Toxoplasma gondii TGGT1_222952 phosphohistidine phosphatase

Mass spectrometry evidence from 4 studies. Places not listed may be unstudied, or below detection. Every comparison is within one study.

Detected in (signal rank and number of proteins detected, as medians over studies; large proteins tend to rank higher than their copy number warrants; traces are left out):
• cultured cells — #860 of 2600 (1 study)
• tachyzoites — #1200 of 4400 (3 studies, 840 to 1300)

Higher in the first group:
• Toxoplasma gondii GT1 tachyzoites purified from infected human foreskin fibroblast cultures | iron depletion (deferoxamine) vs control | 2-fold (n=3)